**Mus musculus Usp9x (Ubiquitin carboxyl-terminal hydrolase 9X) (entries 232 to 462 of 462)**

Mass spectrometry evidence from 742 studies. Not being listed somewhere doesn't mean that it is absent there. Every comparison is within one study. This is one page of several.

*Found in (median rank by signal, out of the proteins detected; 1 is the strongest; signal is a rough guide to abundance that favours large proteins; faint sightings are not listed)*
  Hoxb8-derived macrophages | rank 1700 of 5100 (2 studies)
  GT1-7 cells | rank 1400 of 3700 (1 study)
  mammary tumor cells | rank 1200 of 2700 (1 study)
  gonadal adipose tissue | rank 1900 of 6400 (1 study)
  left ventricle | rank 1700 of 4800 (5 studies, 1300 to 1800)
  T-cell blasts | rank 1600 of 4100 (1 study)
  KP-1 cells | rank 1500 of 3600 (1 study)
  heart | rank 1600 of 4100 (27 studies, middle half 960 to 1800)
  blood plasma | rank 920 of 1400 (2 studies, 180 to 1700)
  tibialis anterior muscle | rank 1200 of 2400 (2 studies, 1100 to 1300)
  heart left ventricle | rank 1500 of 3500 (4 studies, 560 to 2000)
  hippocampal CA pyramidal cell layer | rank 1500 of 3800 (1 study)
  colon | rank 1400 of 3400 (11 studies, middle half 1300 to 1800)
  circle of Willis | rank 1600 of 4000 (1 study)
  bone marrow monocytes | rank 1600 of 4100 (1 study)
  calvarial osteoblasts | rank 1700 of 4800 (1 study)
  skin | rank 1900 of 5500 (2 studies, 1500 to 2200)
  intestinal organoids | rank 1800 of 5300 (2 studies, 1500 to 2200)
  pelvis | rank 2000 of 6100 (1 study)
  calvaria | rank 1700 of 4600 (1 study)
  γδT17 cells | rank 2000 of 6100 (1 study)
  forearm bone | rank 2100 of 6400 (1 study)
  leukemia stem cells | rank 2000 of 6100 (2 studies, 1800 to 2200)
  C2C12 myoblasts | rank 1100 of 1700 (1 study)
  lung tumor-derived cells | rank 1100 of 1800 (1 study)
  lymph node fibroblastic reticular cells | rank 1400 of 2800 (1 study)
  femur | rank 2100 of 6200 (1 study)
  olfactory bulb | rank 1600 of 3600 (3 studies, 680 to 1900)
  RAW264.7 cells | rank 1900 of 5300 (3 studies, 940 to 2200)
  nucleus pulposus | rank 1700 of 4300 (1 study)
  brown adipose tissue | rank 1800 of 4600 (9 studies, middle half 1300 to 2000)
  jejunum | rank 2000 of 5400 (3 studies, 1200 to 2100)
  bone marrow-derived dendritic cells (Mus musculus with Murine coronavirus) | rank 1400 of 2600 (1 study)
  tendon | rank 1600 of 3600 (1 study)
  peritoneal macrophages | rank 2200 of 6800 (1 study)
  cecum | rank 1800 of 4200 (1 study)
  Hoxb8-derived neutrophils | rank 1700 of 3900 (1 study)
  BV-2 cells | rank 2200 of 6100 (4 studies, 1000 to 2600)
  aortic root | rank 1400 of 2400 (1 study)
  RIL-175 cells | rank 1200 of 1900 (1 study)
  bone marrow-derived dendritic cells | rank 1500 of 2900 (2 studies)
  natural killer cells | rank 1900 of 4600 (2 studies, 1100 to 2700)
  back skin | rank 1700 of 3600 (1 study)
  cortical thymic epithelial cells | rank 1500 of 2900 (1 study)
  Hoxb8 progenitor cells | rank 2000 of 4800 (1 study)
  dentate gyrus granule cell layer | rank 1800 of 3700 (1 study)
  aorta | rank 2000 of 4400 (3 studies, 1800 to 2400)
  immortalized bone marrow-derived macrophages | rank 2100 of 5100 (3 studies, 640 to 2100)
  kidney abscess (Mus musculus with Staphylococcus aureus) | rank 1400 of 2100 (1 study)
  mast cells | rank 2400 of 6600 (1 study)
  Hoxb8-FL cells | rank 1600 of 2600 (1 study)
  forepaw | rank 1800 of 3500 (1 study)
  heart infarct border zone | rank 1700 of 2900 (1 study)
  granulosa cells | rank 1800 of 3200 (1 study)
  cerebrospinal fluid | rank 1700 of 2800 (1 study)
  RAW264.7 cells (Mus musculus with Streptococcus suis) | rank 1700 of 2800 (1 study)
  primary hepatocytes | rank 2300 of 4900 (2 studies, 2200 to 2300)
  brain endothelial cells | rank 2100 of 4300 (5 studies, 1600 to 2700)
  fetal liver HSPCs | rank 2000 of 3800 (1 study)
  cerebral microvessels | rank 1600 of 2300 (1 study)
  osteoclasts | rank 2000 of 3400 (1 study)
  small intestine epithelium | rank 2200 of 4200 (2 studies, 2100 to 2300)
  hematopoietic progenitor cells | rank 2800 of 6600 (1 study)
  pancreatic cancer organoids | rank 2500 of 5100 (1 study)
  Purkinje cells | rank 1800 of 2600 (1 study)
  splenic red pulp macrophages | rank 2900 of 6400 (1 study)
  pancreatic cancer cells | rank 3100 of 7100 (1 study)
  liver-recruited macrophages | rank 2700 of 4600 (1 study)
  kidney tubules | rank 3100 of 6100 (2 studies, 2100 to 4000)
  J774A.1 cells | rank 3000 of 5900 (1 study)
  BMA3.1A7 cells | rank 3000 of 5500 (1 study)
  hippocampal graft (Homo sapiens with Mus musculus) | rank 4400 of 7600 (1 study)

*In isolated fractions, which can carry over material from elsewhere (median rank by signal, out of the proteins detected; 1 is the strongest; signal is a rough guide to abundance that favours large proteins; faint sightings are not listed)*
  primary myoblasts, cytoplasm | rank 71 of 3800 (1 study)
  embryonic stem cells, nucleus | rank 100 of 4200 (1 study)
  gastrocnemius muscle, soluble fraction | rank 140 of 4300 (1 study)
  cerebral cortex, synaptoneurosomes | rank 220 of 8600 (1 study)
  spinal cord, insoluble fraction | rank 150 of 3800 (1 study)
  dermal microvascular endothelial cells, extracellular vesicles | rank 170 of 3300 (1 study)
  brain, membranes | rank 290 of 4300 (2 studies, 290 to 300)
  embryonic stem cells, cytosol | rank 290 of 3300 (1 study)
  skeletal muscle, cytosol | rank 220 of 1500 (1 study)
  stem cells, chromatin | rank 400 of 4600 (1 study)
  hippocampus, FACS-sorted mossy fiber synaptosomes | rank 300 of 2400 (1 study)
  SCLC cells, extracellular vesicles | rank 300 of 2300 (1 study)
  epiblast stem cells, chromatin | rank 410 of 4000 (1 study)
  brain, synaptoneurosomes | rank 430 of 4300 (1 study)
  neocortex, 80S ribosomes | rank 350 of 2200 (1 study)
  MH-S cells, extracellular vesicles | rank 540 of 4300 (1 study)
  cortical neurons, membranes | rank 370 of 1900 (1 study)
  liver, extracellular matrix | rank 460 of 2800 (1 study)
  testis, 80S ribosomes | rank 340 of 1300 (1 study)
  lung, extracellular vesicles | rank 560 of 3600 (1 study)
  heart left ventricle, soluble fraction | rank 580 of 3800 (1 study)
  striatum synaptosomes, synaptosomes | rank 490 of 2500 (1 study)
  embryonic fibroblasts, membranes | rank 600 of 3700 (1 study)
  brain, synaptic vesicles | rank 560 of 3100 (1 study)
  brain and spinal cord, myelin | rank 670 of 4400 (1 study)
  TKE2 cells, extracellular vesicles | rank 350 of 1200 (1 study)
  embryonic fibroblasts, cytoplasm | rank 470 of 2000 (1 study)
  liver, cytoplasm | rank 860 of 6600 (1 study)
  early differentiated embryonic stem cells, chromatin | rank 700 of 4200 (1 study)
  C2C12 cells, cytoplasm | rank 910 of 6900 (1 study)
  MC3T3-E1 cells, matrix vesicles | rank 440 of 1600 (1 study)
  small intestinal epithelial cells, cytosol | rank 780 of 4900 (1 study)
  hippocampus, cytosol | rank 1000 of 7800 (1 study)
  bone marrow, cytoplasm | rank 1000 of 7300 (1 study)
  mesothelial cells, cytosol | rank 790 of 4200 (1 study)
  brain endothelial cells, extracellular vesicles | rank 860 of 4900 (1 study)
  cerebral cortex, cytosol | rank 1100 of 8200 (1 study)
  heart, decellularized extracellular matrix | rank 650 of 2600 (1 study)
  pancreas, soluble fraction | rank 840 of 4000 (1 study)
  cerebral cortex, synaptosomes | rank 1100 of 6400 (2 studies, 640 to 1500)
  synaptosomes | rank 750 of 3000 (1 study)
  astrocytes, culture medium | rank 800 of 3400 (1 study)
  brain, extracellular vesicles | rank 870 of 3700 (1 study)
  heart, membranes | rank 1000 of 4900 (1 study)
  liver, post-nuclear supernatant | rank 920 of 3800 (1 study)
  striatum, synaptosomes | rank 1300 of 7800 (1 study)
  hippocampus, synaptosomes | rank 1200 of 6400 (2 studies, 630 to 1900)
  hepatic stellate cells, cytosol | rank 890 of 3100 (1 study)
  bone marrow neutrophils, neutrophil extracellular traps | rank 1100 of 4600 (1 study)
  cortical neuron neurites, neurites | rank 1100 of 4500 (1 study)
  lung, nuclear extract | rank 1500 of 7400 (1 study)
  pluripotent stem cells, chromatin | rank 1500 of 5600 (1 study)
  liver, nuclear extract | rank 1700 of 6500 (1 study)
  cortical neuron soma, soma | rank 1600 of 5800 (1 study)
  gonadal white adipocytes, culture medium | rank 1900 of 6900 (1 study)
  bone marrow, membranes | rank 2300 of 8900 (1 study)

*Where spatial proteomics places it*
  cytosol | E14TG2a cells
  actin-binding proteins | cortical neurons
  cytoplasm | liver
  mitochondrion (UniProt gives cytoplasm and cytosol) | RAW264.7 cells

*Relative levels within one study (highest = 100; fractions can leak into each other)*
  2-cell embryo 100, 1-cell embryo 96, metaphase II oocytes 96, 4-cell embryo 90, down to blastocyst 10
  brain 100, liver 65, kidney 54
  spleen 100, thymus 18, kidney 5, lung 4
  MII oocytes 100, late 2-cell embryo 91, late 1-cell embryo 82, 4-cell embryo 77, down to blastocyst 25
  brain 100, lung 72, spleen 64, bone marrow 55, down to heart 23
  paw skin 100, dorsal spinal cord 45, sciatic nerve 44, dorsal root ganglion 43
  fractions of neural stem cells: cytosol 100, whole 57, nucleus 20
  fractions of 4T1 cells: large extracellular vesicles 100, small extracellular vesicles 82, blebbisomes 71, 2800 g pellet 47, down to motile vesicles 10

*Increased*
  high-fat diet vs regular chow diet, 6 months — aorta of Ldlr-deficient mice — 2.4× (n=4)
  anti-CD40 + IL-4 (40 h) vs naive — B cells purified from lymph nodes of adult C57BL/6 mice — 1.7× (n=3)
  anti-IgM + anti-CD40 (40 h) vs naive — B cells purified from lymph nodes of adult C57BL/6 mice — 1.7× (n=3)
  anti-IgM + anti-CD40 + IL-4 (40 h) vs naive — B cells purified from lymph nodes of adult C57BL/6 mice — 1.8× (n=3)
  anti-IgM + IL-4 (40 h) vs naive — B cells purified from lymph nodes of adult C57BL/6 mice — 1.5× (n=3)
  ethanol vs untreated, in wild-type cells — mouse kidney medullary (KM) cells — 2.1× (n=3)
  ethanol vs untreated, in Bbs4 knockout cells — mouse kidney medullary (KM) cells — 1.9× (n=3)
  postnatal day 30 vs postnatal day 1, wild type — whole lenses of postnatal day 30 C57BL/6J mice vs whole lenses of postnatal day 1 C57BL/6J mice — 1.4× (n=3)
  brigatinib vs DMSO — mouse lung tumor-derived cells expressing Eml4-Alk variant 1 — 2.3× (n=4)
  Neisseria OMVs (50 µg/mL, 24 h) vs PBS — mouse macrophages in culture — 1.7× (n=3)
  postnatal day 5 vs day 2 — oocytes isolated from mouse ovaries — 1.6× (n=6)
  24 h 2D culture of primary hepatocytes vs whole liver — primary hepatocytes isolated from liver of adult male C57BL/6NTac mice and 2D-cultured vs liver of adult male C57BL/6NTac mice — 1.6× (n=8)
  zygotene vs leptotene spermatocytes — sorted male germ cells from mouse testis — 2.1× (n=3)
  smooth muscle-specific LRP1 knockout vs wild type — superior mesenteric artery of 14-week-old mice — 1.6× (n=4)

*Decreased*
  blastocyst vs full-grown oocyte — blastocysts from C57BL/6J female x PWK/PhJ male mice, cultured in vitro from 8-cell embryos vs full-grown oocytes of C57BL/6J female mice — 12× (n=2)
  mTOR inhibitor (2 days) vs normal E4.5 — single pre-implantation mouse embryos — 1.9× (n=5)
  mTOR inhibitor (5 days) vs normal E4.5 — single pre-implantation mouse embryos — 1.8× (n=4)
  Acly shRNA knockdown vs control — mouse C3H10T1/2 cells — 1.6× (n=3)
  wild-type C. rodentium-attached cells (6 dpi) vs uninfected — EpCAM+ colonic epithelial cells sorted from distal colon of C57BL/6 mice — 1.4× (n=3)
  CRM12 C. rodentium-attached cells (6 dpi) vs uninfected — EpCAM+ colonic epithelial cells sorted from distal colon of C57BL/6 mice — 1.6× (n=3)
  48 h of epiblast-like cell induction vs untreated — mouse embryonic stem cells (E14TG2a) differentiated towards epiblast-like cells — 1.6× (n=4)
  72 h of epiblast-like cell induction vs untreated — mouse embryonic stem cells (E14TG2a) differentiated towards epiblast-like cells — 1.9× (n=4)
  XO vs XX wild type — female 1.8 XX mouse embryonic stem cells — 2× (n=6)
  RAPIDASH eluate vs sucrose cushion pellet — ribosome-associated proteins enriched by RAPIDASH from mouse E14 embryonic stem cells vs ribosome-containing sucrose cushion pellet from mouse E14 embryonic stem cells — 1.4× (n=3)
  epiblast-like cells (48 h differentiation) vs naive embryonic stem cells, both wild type — epiblast-like cells differentiated for 48 h from mouse J1 embryonic stem cells vs naive mouse J1 embryonic stem cells cultured in 2i/LIF — 1.7× (n=3)
  48 h vs 0 h — mouse embryonic stem cell-derived gastruloids — 1.6× (n=3)
  72 h vs 0 h — mouse embryonic stem cell-derived gastruloids — 1.6× (n=3)
  96 h vs 0 h — mouse embryonic stem cell-derived gastruloids — 1.6× (n=3)
  120 h vs 0 h — mouse embryonic stem cell-derived gastruloids — 1.7× (n=3)
  IgE and IL-4 vs untreated — cultured primary mouse mast cells — 1.7× (n=4)
  day 21 vs day 7 of osteogenic differentiation — matrix vesicles isolated from extracellular matrix of MC3T3-E1 mouse osteoblast cultures — 2.1× (n=3)
  Ndufs4 knockout vs non-targeting control — allograft tumors of mouse melanoma cells grown in C57BL/6 mice — 1.3× (n=4)
  4F mini-oocytes (day 21) vs in vivo fully grown oocytes — oocyte-like cells (mini-oocytes) induced in culture from mouse embryonic stem cells vs fully grown oocytes collected from ovaries of mice — 1.8× (n=3)
  8F mini-oocytes (day 21) vs in vivo fully grown oocytes — oocyte-like cells (mini-oocytes) induced in culture from mouse embryonic stem cells vs fully grown oocytes collected from ovaries of mice — 1.6× (n=3)
  morula vs 8-cell embryo — mouse oocytes and pre-implantation embryos, zona pellucida removed — 2.2× (n=2)
  valinomycin vs vehicle — mouse NIH-3T3 fibroblasts — 2.6× (n=3)

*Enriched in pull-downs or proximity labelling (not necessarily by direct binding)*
  GFP-Eps8 pull-down vs GFP alone, both untreated — anti-GFP pull-downs from mouse CAD cells — quantified only in Eps8 untreated (n=5)
  CD5-OST pull-down vs wild-type control pull-down, not stimulated — Strep-Tactin pull-downs from short-term expanded primary CD4+ T cells of mice — 6.5× (n=3)
  CD5-OST pull-down vs wild-type control pull-down, anti-CD3 and anti-CD4 stimulation for 30 s — Strep-Tactin pull-downs from short-term expanded primary CD4+ T cells of mice — quantified only in CD5 30 s (n=3)
  CD5-OST pull-down vs wild-type control pull-down, anti-CD3 and anti-CD4 stimulation for 120 s — Strep-Tactin pull-downs from short-term expanded primary CD4+ T cells of mice — 4.3× (n=3)
  CD5-OST pull-down vs wild-type control pull-down, anti-CD3 and anti-CD4 stimulation for 300 s — Strep-Tactin pull-downs from short-term expanded primary CD4+ T cells of mice — 7.7× (n=3)
  CD5-OST pull-down vs wild-type control pull-down, pervanadate for 300 s — Strep-Tactin pull-downs from short-term expanded primary CD4+ T cells of mice — 13× (n=3)
  CD2-OST pull-down vs untagged wild-type control, non-stimulated — Strep-Tactin pull-downs from primary CD4+ T cells of mice — quantified only in CD2-OST unstimulated (n=3)
  RLTPR-OST pull-down vs untagged wild-type control, pervanadate for 2 min — Strep-Tactin pull-downs from expanded primary mouse CD4+ T cells — 96× (n=3)
  RLTPR Q575E-OST pull-down vs untagged wild-type control, pervanadate for 2 min — Strep-Tactin pull-downs from expanded primary mouse CD4+ T cells — 25× (n=3)
  RLTPR-OST pull-down vs untagged wild-type control, pervanadate for 5 min — Strep-Tactin pull-downs from expanded primary mouse CD4+ T cells — 58× (n=3)
  CD3ζ-OST pull-down vs untagged control, both stimulated with N4 for 30 s — Strep-Tactin pull-downs from short-term expanded OT-I CD8+ T cells of mice — 6.3× (n=3)
  CD3ζ-OST pull-down vs untagged control, both stimulated with N4 for 300 s — Strep-Tactin pull-downs from short-term expanded OT-I CD8+ T cells of mice — 34× (n=3)
  CD3ζ-OST pull-down vs untagged control, both stimulated with G4 for 30 s — Strep-Tactin pull-downs from short-term expanded OT-I CD8+ T cells of mice — 11× (n=3)
  wild-type bait pull-down vs control pull-down — affinity pull-downs from cultured mouse cells — 20× (n=3)
  FLAG-Eif4a2 PTC pull-down vs empty FLAG vector — anti-FLAG pull-downs from Eif4a2-knockout mouse embryonic stem cells — 5.3× (n=3)
  KLF5 antibody pull-down vs IgG control — anti-KLF5 and control IgG immunoprecipitations from mouse E14 embryonic stem cells — quantified only in ESC KLF5 (n=3)
  HRP-coated E. coli phagosome labeling vs unlabeled E. coli control — phagosome lumen proximity-labeling pull-downs from immortalized mouse bone marrow-derived macrophages — 3.8× (n=3)
  3XFLAG-TAZ pull-down vs 3XFLAG-Ruby pull-down — anti-FLAG pull-downs from conditionally immortalized mouse podocytes (hsMPs) expressing 3XFLAG-tagged protein — quantified only in TAZ bait (n=5)
  wild-type Cplx4 peptide pull-down vs SNARE-binding-deficient mutant Cplx4 peptide pull-down — Cplx4 peptide affinity purifications from detergent extracts of adult mouse retina — quantified only in Cplx4 wild type (n=6, technical repeats)
  R4 peptide pull-down vs N4 control peptide pull-down — pull-downs with biotinylated peptides from sciatic nerve axoplasm of mice — 6.7× (n=3)
  APEX2 labeling vs APEX2-negative control — streptavidin pull-downs from striatum of adult mice with APEX2 expressed in dopaminergic neurons — 11× (n=4)
  KLF5 antibody pull-down vs IgG control — anti-KLF5 and control IgG immunoprecipitations from mouse trophoblast stem cells — quantified only in TSC KLF5 (n=3)

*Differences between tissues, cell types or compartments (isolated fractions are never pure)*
  MoVes vs small EVs — extracellular vesicles from mouse 4T1 breast cancer cells — 6.6× lower (n=3)
  MoVes vs large EVs — extracellular vesicles from mouse 4T1 breast cancer cells — 10× lower (n=3)
  isolated brain endothelial cells vs full brain tissue — Mus musculus — 2.4× lower (n=4)
  GFP-positive interneurons vs GFP-negative cells, both from sham mice — Mus musculus — 5.2× higher (n=6)
  BFP-positive vs reporter-negative cells — FACS-sorted cells from mouse embryonic stem cell-derived gastruloids — 1.9× higher (n=3)
  kidney vs brain — Mus musculus — 1.9× lower (n=2)
  kidney vs brain — Mus musculus — 1.5× lower (n=2)
  kidney vs liver, ZT4 — Mus musculus nuclear extract — 1.6× lower (n=3)
  liver vs brain — Mus musculus — 1.5× lower (n=2)
  nucleus vs whole cell input — mouse neural stem cells — 2.8× lower (n=4)
  nucleus vs cytosol — mouse neural stem cells — 5× lower (n=4)
  podocytes vs endothelial cells — Mus musculus — 1.5× higher (n=5)
  outer nuclear layer vs photoreceptor segments, in control mice — Mus musculus — 2.1× lower (n=6)
  epithelial cell-enriched fraction vs whole jejunum tissue — Mus musculus — 2.4× lower (n=9)
  thymus vs spleen — Mus musculus — 5.9× lower (n=3)

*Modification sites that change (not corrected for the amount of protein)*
  S1593 phosphorylation (P70398): 32 °C vs 37 °C, both in 350 mOsm/l medium — quiescent primary lung fibroblasts from mice, grown to confluence in culture — 1.6× higher (n=2)
  S1600 phosphorylation (P70398): dexamethasone vs untreated, both insulin-stimulated — mouse 3T3-L1 adipocytes differentiated in culture — 2.1× lower (n=4)
  S1600 phosphorylation (P70398): dexamethasone vs untreated, both unstimulated — mouse 3T3-L1 adipocytes differentiated in culture — 2.1× lower (n=4)
  S1600 phosphorylation (P70398): EPO vs untreated, wild-type JAK2 — mouse Ba/F3 pro-B cells expressing JAK2 — quantified only in WT EPO (n=4)
  S1609 phosphorylation (P70398): dexamethasone vs untreated, both insulin-stimulated — mouse 3T3-L1 adipocytes differentiated in culture — 1.9× lower (n=4)
  S1609 phosphorylation (P70398): dexamethasone vs untreated, both unstimulated — mouse 3T3-L1 adipocytes differentiated in culture — 1.9× lower (n=4)
  S2443 phosphorylation (P70398): Fgfr2 lacking exon 18 overexpression vs GFP — mouse NMuMG mammary epithelial cells stably expressing the indicated construct — 2.2× higher (n=4)
  S2443 phosphorylation (P70398): Fgfr2 lacking exon 18 vs full-length Fgfr2 — mouse NMuMG mammary epithelial cells stably expressing the indicated construct — 1.6× higher (n=4)
  S2547 phosphorylation (P70398): dexamethasone vs untreated, both insulin-stimulated — mouse 3T3-L1 adipocytes differentiated in culture — 1.9× lower (n=4)
  S2547 phosphorylation (P70398): pilocarpine-induced status epilepticus vs mock treatment, both 24 h after, diazepam given to both — hippocampus of adult male C57BL/6N mice — 1.3× higher (n=4)
  S590 phosphorylation (P70398): EPO vs untreated, wild-type JAK2 — mouse Ba/F3 pro-B cells expressing JAK2 — 1.9× higher (n=4)
  S590 phosphorylation (P70398): ruxolitinib and EPO vs EPO alone, wild-type JAK2 — mouse Ba/F3 pro-B cells expressing JAK2 — 2.7× lower (n=4)
  S590 phosphorylation (P70398): etoposide (0.5 µM, 4 h) vs untreated — mouse embryonic stem cells grown in SILAC medium — 1.7× lower (n=2)
  S593 phosphorylation (P70398): BCNU and auranofin (2 h) vs untreated, both stimulated with insulin — 3T3-L1 adipocytes differentiated in culture from fibroblasts — 2.1× higher (n=4)
  S593 phosphorylation (P70398): 32 °C vs 37 °C, both in 350 mOsm/l medium — quiescent primary lung fibroblasts from mice, grown to confluence in culture — 1.6× lower (n=2)
  Y1815 phosphotyrosine (P70398): Fgfr2 lacking exon 18 vs full-length Fgfr2 — mouse NMuMG mammary epithelial cells stably expressing the indicated construct — 2.2× higher (n=3)
  Y2540 phosphotyrosine (P70398): Fgfr2 lacking exon 18 vs full-length Fgfr2 — mouse NMuMG mammary epithelial cells stably expressing the indicated construct — 1.9× higher (n=3)
  Y367 phosphotyrosine (P70398): Fgfr2 lacking exon 18 vs full-length Fgfr2 — mouse NMuMG mammary epithelial cells stably expressing the indicated construct — 1.8× higher (n=3)